**ATP synthase F1 subunit epsilon (5564516), Aedes aegypti [Q17D81]**

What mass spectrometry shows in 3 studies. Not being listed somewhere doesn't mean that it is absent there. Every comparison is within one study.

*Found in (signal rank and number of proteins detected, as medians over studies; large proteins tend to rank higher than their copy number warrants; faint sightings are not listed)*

* midgut: #140 of 2900 (1 study)
* larva: #180 of 860 (1 study)
* adult female: #250 of 450 (1 study)
* embryo (Aedes aegypti with Wolbachia pipientis): #670 of 1000 (1 study)
* testis (Aedes aegypti with Wolbachia pipientis): #1600 of 2400 (1 study)